Title: Proximity partners of full-length Tks5 (BioID) in human MDA-MB-231 breast cancer cells grown on gelatin

Tks5 (SH3PXD2A) is a scaffold protein whose PX domain binds the membrane lipid PI(3,4)P2, anchoring it in invadopodia, the actin-rich protrusions that invasive tumour cells use to degrade the extracellular matrix. Here full-length Tks5 was fused to the promiscuous biotin ligase BirA* and stably expressed in MDA-MB-231 breast cancer cells grown on gelatin with added biotin, so that proteins near the bait become biotinylated. Biotinylated proteins were captured on avidin beads and compared with captures from cells expressing BirA* alone.

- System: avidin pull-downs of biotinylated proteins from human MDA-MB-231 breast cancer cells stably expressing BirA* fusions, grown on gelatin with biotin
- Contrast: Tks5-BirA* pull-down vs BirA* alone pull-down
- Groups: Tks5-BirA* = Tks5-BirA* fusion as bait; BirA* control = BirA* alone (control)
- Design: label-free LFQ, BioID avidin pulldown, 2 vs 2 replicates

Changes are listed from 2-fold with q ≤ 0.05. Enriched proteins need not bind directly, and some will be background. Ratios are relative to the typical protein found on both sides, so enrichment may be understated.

Of 850 proteins compared, 29 were enriched.

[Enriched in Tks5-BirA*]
- MRE11 [190×, 2/2 agree]
- CTTN [180×, 2/2 agree]
- RTN4 [170×, 2/2 agree]
- MAP4 [30×, 2/2 agree]
- ELP4 [6.9×, 2/2 agree]
- ELP5 [5×, 2/2 agree]
- DPYSL3 [4.6×, 2/2 agree]
- ANTXR1 [4.2×, 2/2 agree]
- TJP1 [4.2×, 2/2 agree]
- NAP1L1/NAP1L4 [4.1×, 2/2 agree]
- IGF2BP2 [3.8×, 2/2 agree]
- PRPS2 [3.3×, 2/2 agree]
- EIF4A3 [3.3×, 2/2 agree]
- RAPH1 [2.9×, 2/2 agree]
- EIF2S3/EIF2S3B [2.8×, 2/2 agree]
- TKT [2.8×, 2/2 agree]
- BCAR3 [2.8×, 2/2 agree]
- RPIA [2.6×, 2/2 agree]
- TJP2 [2.6×, 2/2 agree]
- NASP [2.6×, 2/2 agree]
- RBBP4 [2.4×, 2/2 agree]
- HSPA1B/HSPA1A [2.4×, 2/2 agree]
- VARS1 [2.4×, 2/2 agree]
- ABCF1 [2.4×, 2/2 agree]
- ANXA2/ANXA2P2 [2.3×, 2/2 agree]
- AHNAK [2.2×, 2/2 agree]
- PXN [2.2×, 2/2 agree]

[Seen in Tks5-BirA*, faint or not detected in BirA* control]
- CD2AP [2/2 replicates]
- FGD1 [2/2 replicates]

Several of the enriched proteins are actin regulators already linked to invadopodia, including cortactin, paxillin, RAPH1 (lamellipodin), CD2AP and the Cdc42 exchange factor FGD1, the last two not detected in the BirA*-alone control. Reticulon-4 and MRE11 are among the most strongly enriched. Levels reflect proximity labelling and capture rather than abundance in the cell, and the bait and control lines are separately derived stable clones.